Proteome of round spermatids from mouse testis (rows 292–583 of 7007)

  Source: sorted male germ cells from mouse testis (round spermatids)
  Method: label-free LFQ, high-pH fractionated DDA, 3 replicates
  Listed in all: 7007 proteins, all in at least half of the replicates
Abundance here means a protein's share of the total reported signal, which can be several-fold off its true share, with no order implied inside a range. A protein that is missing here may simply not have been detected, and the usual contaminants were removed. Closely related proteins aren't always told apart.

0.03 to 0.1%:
Alanine--tRNA ligase, cytoplasmic (Aars1); Very long-chain specific acyl-CoA dehydrogenase, mitochondrial (Acadvl); Acetyl-CoA acetyltransferase, mitochondrial (Acat1); Actin-like protein 7B (Actl7b); Alpha-centractin (Actr1a); Disintegrin and metalloproteinase domain-containing protein 2 (Adam2); Adipose-secreted signaling protein (Adissp); ADP-ribosylhydrolase ARH1 (Adprh); Adenylosuccinate lyase (Adsl); Retinal dehydrogenase 2 (Aldh1a2); THO complex subunit 4 (Alyref); AP-2 complex subunit beta (Ap2b1); Coatomer subunit delta (Arcn1); ATP synthase peripheral stalk subunit d, mitochondrial (Atp5pd); ATP synthase peripheral stalk subunit OSCP, mitochondrial (Atp5po); V-type proton ATPase catalytic subunit A (Atp6v1a); V-type proton ATPase subunit B, brain isoform (Atp6v1b2); Serine/threonine-protein kinase ATR (Atr); Ataxin-2-like protein (Atxn2l); Bromodomain adjacent to zinc finger domain protein 1A (Baz1a); 3'(2'),5'-bisphosphate nucleotidase 1 (Bpnt1); Transcription factor BTF3 homolog 4 (Btf3l4); Mitotic checkpoint protein BUB3 (Bub3); Multifunctional protein CAD (Cad); Cell division cycle and apoptosis regulator protein 1 (Ccar1); Coiled-coil domain-containing protein 39 (Ccdc39); Coiled-coil domain-containing protein 40 (Ccdc40); Cell division cycle 5-like protein (Cdc5l); Chromatin target of PRMT1 protein (Chtop); Anamorsin (Ciapin1).
Cold-inducible RNA-binding protein (Cirbp); CDGSH iron-sulfur domain-containing protein 1 (Cisd1); Cytoskeleton-associated protein 4 (Ckap4); Cytoskeleton-associated protein 5 (Ckap5); Coatomer subunit alpha (Copa); Coatomer subunit beta (Copb1); COP9 signalosome complex subunit 4 (Cops4); Ubiquinone biosynthesis monooxygenase COQ6, mitochondrial (Coq6); Cytochrome c oxidase subunit 5B, mitochondrial (Cox5b); Carnitine O-acetyltransferase (Crat); Protein disulfide isomerase Creld2 (Creld2); Cold shock domain-containing protein E1 (Csde1); Casein kinase II subunit beta (Csnk2b); Cleavage stimulation factor subunit 2 tau variant (Cstf2t); Cullin-3 (Cul3); Cullin-4A (Cul4a); Cullin-5 (Cul5); Cytochrome b5 type B (Cyb5b); Cytochrome c1, heme protein, mitochondrial (Cyc1); Acyl-CoA-binding protein (Dbi); Dynactin subunit 1 (Dctn1); Dolichyl-diphosphooligosaccharide--protein glycosyltransferase 48 kDa subunit (Ddost); ATP-dependent RNA helicase DDX25 (Ddx25); ATP-dependent RNA helicase DDX39A (Ddx39a); ATP-dependent RNA helicase DDX42 (Ddx42); Probable ATP-dependent RNA helicase DDX6 (Ddx6); ATP-dependent RNA helicase DHX15 (Dhx15); ATP-dependent RNA helicase DHX30 (Dhx30); Dihydrolipoyl dehydrogenase, mitochondrial (Dld); Dynein axonemal assembly factor 1 (Dnaaf1).
Dynein axonemal heavy chain 17 (Dnah17); DnaJ homolog subfamily A member 1 (Dnaja1); DnaJ homolog subfamily A member 2 (Dnaja2); DnaJ homolog subfamily C member 3 (Dnajc3); DnaJ homolog subfamily C member 7 (Dnajc7); Dynamin-2 (Dnm2); Dipeptidase 3 (Dpep3); Dipeptidyl peptidase 3 (Dpp3); Dr1-associated corepressor (Drap1); Cytoplasmic dynein 1 light intermediate chain 2 (Dync1li2); Early endosome antigen 1 (Eea1); EH domain-containing protein 1 (Ehd1); Eukaryotic translation initiation factor 2 subunit 1 (Eif2s1); Eukaryotic translation initiation factor 3 subunit B (Eif3b); Eukaryotic translation initiation factor 3 subunit C (Eif3c); Eukaryotic translation initiation factor 3 subunit D (Eif3d); Eukaryotic translation initiation factor 3 subunit I (Eif3i); Eukaryotic translation initiation factor 3 subunit L (Eif3l); Eukaryotic initiation factor 4A-II (Eif4a2); Eukaryotic translation initiation factor 4 gamma 3 (Eif4g3); Eukaryotic translation initiation factor 5B (Eif5b); Elongin-C (Eloc); Enhancer of rudimentary homolog (Erh); Erlin-2 (Erlin2); Endoplasmic reticulum resident protein 44 (Erp44); RNA-binding protein EWS (Ewsr1); Phenylalanine--tRNA ligase alpha subunit (Farsa); Phenylalanine--tRNA ligase beta subunit (Farsb); Neutral alpha-glucosidase AB (Ganab); Glyceraldehyde-3-phosphate dehydrogenase (Gapdh).
Stalled ribosome sensor GCN1 (Gcn1); Rab GDP dissociation inhibitor beta (Gdi2); GDP-L-fucose synthase (Gfus); G kinase-anchoring protein 1 (Gkap1); Glyoxalase domain-containing protein 4 (Glod4); Glutaredoxin-3 (Glrx3); Glia maturation factor beta (Gmfb); Golgin subfamily A member 2 (Golga2); Golgin subfamily A member 3 (Golga3); Golgin subfamily A member 4 (Golga4); Golgi reassembly-stacking protein 2 (Gorasp2); Eukaryotic peptide chain release factor GTP-binding subunit ERF3A (Gspt1); Glutathione S-transferase Mu 2 (Gstm2); Glutathione S-transferase theta-3 (Gstt3); Hydroxyacylglutathione hydrolase, mitochondrial (Hagh); Histidine--tRNA ligase, cytoplasmic (Hars1); Heme oxygenase 2 (Hmox2); Heterogeneous nuclear ribonucleoprotein A1 (Hnrnpa1); Heterogeneous nuclear ribonucleoprotein A/B (Hnrnpab); Heterogeneous nuclear ribonucleoprotein D-like (Hnrnpdl); Heat shock factor-binding protein 1 (Hsbp1); Peroxisomal multifunctional enzyme type 2 (Hsd17b4); 10 kDa heat shock protein, mitochondrial (Hspe1); Isoleucine--tRNA ligase, cytoplasmic (Iars1); Intraflagellar transport protein 140 homolog (Ift140); Intraflagellar transport protein 172 homolog (Ift172); Inosine-5'-monophosphate dehydrogenase 2 (Impdh2); Inosine triphosphate pyrophosphatase (Itpa); Jupiter microtubule associated homolog 1 (Jpt1); Lysine--tRNA ligase (Kars1).
KH domain-containing, RNA-binding, signal transduction-associated protein 3 (Khdrbs3); Kinesin-like protein KIF2A (Kif2a); Importin subunit alpha-1 (Kpna2); LanC-like protein 2 (Lancl2); Cytosol aminopeptidase (Lap3); La-related protein 1 (Larp1); Leucine--tRNA ligase, cytoplasmic (Lars1); DNA ligase 3 (Lig3); Vesicular integral-membrane protein VIP36 (Lman2); Leucine-rich PPR motif-containing protein, mitochondrial (Lrpprc); Core histone macro-H2A.1 (Macroh2a1); Methionine--tRNA ligase, cytoplasmic (Mars1); Meiosis-expressed gene 1 protein (Meig1); LRP chaperone MESD (Mesd); Protein AF-10 (Mllt10); Mitochondrial carrier homolog 2 (Mtch2); Myosin-9 (Myh9); Nascent polypeptide-associated complex subunit alpha, muscle-specific form (Naca); NEDD8-activating enzyme E1 regulatory subunit (Nae1); Nucleosome assembly protein 1-like 4 (Nap1l4); Nuclear receptor coactivator 5 (Ncoa5); NADH-ubiquinone oxidoreductase 75 kDa subunit, mitochondrial (Ndufs1); Normal mucosa of esophagus-specific gene 1 protein (Nmes1); Nuclear protein localization protein 4 homolog (Nploc4); NSFL1 cofactor p47 (Nsfl1c); Nucleobindin-1 (Nucb1); Nuclear pore complex protein Nup93 (Nup93); Nuclear transport factor 2 (Nutf2); Obg-like ATPase 1 (Ola1); Polyadenylate-binding protein 2 (Pabpn1).
Platelet-activating factor acetylhydrolase IB subunit beta (Pafah1b1); PAS domain-containing serine/threonine-protein kinase (Pask); Lymphokine-activated killer T-cell-originated protein kinase (Pbk); Phosphatidylethanolamine-binding protein 2 (Pbp2); Poly(rC)-binding protein 2 (Pcbp2); Protein-L-isoaspartate(D-aspartate) O-methyltransferase (Pcmt1); Programmed cell death protein 4 (Pdcd4); Pyruvate dehydrogenase protein X component, mitochondrial (Pdhx); 6-phosphogluconate dehydrogenase, decarboxylating (Pgd); 14 kDa phosphohistidine phosphatase (Phpt1); Pyruvate kinase PKM (Pkm); Phospholipase A-2-activating protein (Plaa); Inorganic pyrophosphatase (Ppa1); Serine/threonine-protein phosphatase PP1-beta catalytic subunit (Ppp1cb); Protein phosphatase inhibitor 2 (Ppp1r2); Serine/threonine-protein phosphatase 2A 65 kDa regulatory subunit A beta isoform (Ppp2r1b); Serine/threonine-protein phosphatase 5 (Ppp5c); Peroxiredoxin-5, mitochondrial (Prdx5); cAMP-dependent protein kinase type I-alpha regulatory subunit (Prkar1a); Proteasome subunit alpha type-3 (Psma3); Proteasome subunit alpha type-4 (Psma4); Proteasome subunit alpha type-6 (Psma6); Proteasome subunit alpha type-7 (Psma7); Proteasome subunit beta type-5 (Psmb5); Proteasome subunit beta type-6 (Psmb6); Proteasome subunit beta type-7 (Psmb7); 26S proteasome non-ATPase regulatory subunit 1 (Psmd1); 26S proteasome non-ATPase regulatory subunit 13 (Psmd13); 26S proteasome non-ATPase regulatory subunit 3 (Psmd3); 26S proteasome non-ATPase regulatory subunit 6 (Psmd6).
26S proteasome non-ATPase regulatory subunit 7 (Psmd7); Poly(U)-binding-splicing factor PUF60 (Puf60); Glutamine--tRNA ligase (Qars1); Ras-related protein Rab-6A (Rab6a); Ran-specific GTPase-activating protein (Ranbp1); E3 SUMO-protein ligase RanBP2 (Ranbp2); Arginine--tRNA ligase, cytoplasmic (Rars1); RNA binding motif protein, X-linked-like-1 (Rbmxl1); RING finger protein 17 (Rnf17); Ropporin-1-like protein (Ropn1l); Large ribosomal subunit protein uL16 (Rpl10); Large ribosomal subunit protein uL5 (Rpl11); Large ribosomal subunit protein uL11 (Rpl12); Large ribosomal subunit protein eL13 (Rpl13); Large ribosomal subunit protein uL13 (Rpl13a); Large ribosomal subunit protein eL14 (Rpl14); Large ribosomal subunit protein eL18 (Rpl18); Large ribosomal subunit protein uL14 (Rpl23); Large ribosomal subunit protein eL27 (Rpl27); Large ribosomal subunit protein uL18 (Rpl5); Large ribosomal subunit protein eL6 (Rpl6); Small ribosomal subunit protein eS10 (Rps10); Small ribosomal subunit protein uS17 (Rps11); Small ribosomal subunit protein eS12 (Rps12); Small ribosomal subunit protein uS15 (Rps13); Small ribosomal subunit protein uS8 (Rps15a); Small ribosomal subunit protein uS9 (Rps16); Small ribosomal subunit protein uS13 (Rps18); Small ribosomal subunit protein uS10 (Rps20); Small ribosomal subunit protein eS25 (Rps25).
Small ribosomal subunit protein eS7 (Rps7); Small ribosomal subunit protein eS8 (Rps8); Small ribosomal subunit protein uS4 (Rps9); RNA transcription, translation and transport factor protein (RTRAF); SAP domain-containing ribonucleoprotein (Sarnp); Protein strawberry notch homolog 1 (Sbno1); Vesicle-trafficking protein SEC22b (Sec22b); SEC23-interacting protein (Sec23ip); Splicing factor 3B subunit 3 (Sf3b3); Endophilin-A2 (Sh3gl1); Nucleotide exchange factor SIL1 (Sil1); S-phase kinase-associated protein 1 (Skp1); Solute carrier family 25 member 3 (Slc25a3); Structural maintenance of chromosomes flexible hinge domain-containing protein 1 (Smchd1); U5 small nuclear ribonucleoprotein 40 kDa protein (Snrnp40); U1 small nuclear ribonucleoprotein 70 kDa (Snrnp70); U1 small nuclear ribonucleoprotein A (Snrpa); U2 small nuclear ribonucleoprotein A' (Snrpa1); Small nuclear ribonucleoprotein Sm D1 (Snrpd1); Small nuclear ribonucleoprotein Sm D3 (Snrpd3); Small nuclear ribonucleoprotein G (Snrpg); Superoxide dismutase [Mn], mitochondrial (Sod2); Protein SON (Son); Sperm surface protein Sp17 (Spa17); Serrate RNA effector molecule homolog (Srrt); Serine/arginine-rich splicing factor 3 (Srsf3); Serine/arginine-rich splicing factor 5 (Srsf5); Serine/arginine-rich splicing factor 6 (Srsf6); FACT complex subunit SSRP1 (Ssrp1); Serine-threonine kinase receptor-associated protein (Strap).
Activated RNA polymerase II transcriptional coactivator p15 (Sub1); Protein SGT1 homolog (Sugt1); Small ubiquitin-related modifier 2 (Sumo2); FACT complex subunit SPT16 (Supt16h); Synaptonemal complex central element protein 1 (Syce1); Synaptonemal complex protein 2 (Sycp2); Synaptonemal complex protein 3 (Sycp3); Heterogeneous nuclear ribonucleoprotein Q (Syncrip); Transaldolase (Taldo1); Tubulin-specific chaperone A (Tbca); Transducin beta-like protein 2 (Tbl2); Transcription elongation regulator 1 (Tcerg1); Tudor domain-containing protein 1 (Tdrd1); Tektin-4 (Tekt4); Thyroid hormone receptor-associated protein 3 (Thrap3); Transmembrane emp24 domain-containing protein 10 (Tmed10); Mitochondrial import receptor subunit TOM70 (Tomm70); Nucleoprotein TPR (Tpr); Transformer-2 protein homolog beta (Tra2b); Heat shock protein 75 kDa, mitochondrial (Trap1); E3 ubiquitin-protein ligase TRIP12 (Trip12); Multifunctional methyltransferase subunit TRM112-like protein (Trmt112); Testis-specific gene A8 protein (Tsga8); Translin (Tsn); Elongation factor Tu, mitochondrial (Tufm); Splicing factor U2AF 65 kDa subunit (U2af2); U2 snRNP-associated SURP motif-containing protein (U2surp); Ubiquitin-like modifier-activating enzyme 1 (Uba1); Ubiquitin-like modifier-activating enzyme 1 Y (Uba1y); NEDD8-activating enzyme E1 catalytic subunit (Uba3).
SUMO-conjugating enzyme UBC9 (Ube2i); Ubiquitin-conjugating enzyme E2 L3 (Ube2l3); NEDD8-conjugating enzyme Ubc12 (Ube2m); Ubiquitin-conjugating enzyme E2 variant 2 (Ube2v2); E3 ubiquitin-protein ligase UBR4 (Ubr4); Cytochrome b-c1 complex subunit 7 (Uqcrb); Cytochrome b-c1 complex subunit Rieske, mitochondrial (Uqcrfs1); General vesicular transport factor p115 (Uso1); Ubiquitin carboxyl-terminal hydrolase 47 (Usp47); Ubiquitin carboxyl-terminal hydrolase 7 (Usp7); Vesicle-associated membrane protein 3 (Vamp3); Valine--tRNA ligase (Vars1); Non-selective voltage-gated ion channel VDAC3 (Vdac3); Intermembrane lipid transfer protein VPS13A (Vps13a); Vacuolar protein sorting-associated protein 35 (Vps35); WD repeat-containing protein 19 (Wdr19); WD repeat-containing protein 62 (Wdr62); Exportin-1 (Xpo1); 3'-5' RNA helicase YTHDC2 (Ythdc2); Zinc finger CCCH domain-containing protein 14 (Zc3h14); Zinc finger MYND domain-containing protein 10 (Zmynd10); Zinc finger protein 638 (Znf638).